# Rhodotorula toruloides 60S acidic ribosomal protein P0 (RHTO_02232)

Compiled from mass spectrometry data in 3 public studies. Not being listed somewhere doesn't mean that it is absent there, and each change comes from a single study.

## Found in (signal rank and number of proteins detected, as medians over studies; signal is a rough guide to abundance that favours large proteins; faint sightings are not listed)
- cultured cells | #100 of 2800 (3 studies, 71 to 100)

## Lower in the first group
- 120 h stationary phase vs 48 h exponential phase, in Rhodotorula toruloides cells grown on xylose in batch bioreactors: 1.9-fold (n=3)
- 168 h late stationary phase vs 48 h exponential phase, in Rhodotorula toruloides cells grown on xylose in batch bioreactors: 1.7-fold (n=3)